# Flag-hSPAR overexpression versus empty vector in human HEK293T cells: negative-ion targeted metabolites

Human HEK293T cells were transfected for 48 hours with either Flag-tagged hSPAR or an empty vector, and extracts were analysed in negative-ion mode with a small targeted panel. hSPAR is a micropeptide reported to suppress mTORC1 signalling in breast cancer cells by stabilising P27KIP1 and blocking glutamine uptake through SLC38A2.

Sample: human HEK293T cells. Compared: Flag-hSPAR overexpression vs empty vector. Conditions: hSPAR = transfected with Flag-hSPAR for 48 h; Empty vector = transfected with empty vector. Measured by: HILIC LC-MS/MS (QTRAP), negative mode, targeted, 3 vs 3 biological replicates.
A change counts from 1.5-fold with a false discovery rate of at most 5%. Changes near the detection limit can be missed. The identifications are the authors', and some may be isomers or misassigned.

Of 4 compounds compared, none was higher and 1 lower in “hSPAR” than in “Empty vector”.

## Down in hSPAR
• Taurine: 1.8x, 3/3 agree, q=0.004

Taurine, a sulfonic amino acid that cells take up through the taurine transporter, decreased. Very few compounds were compared in this mode.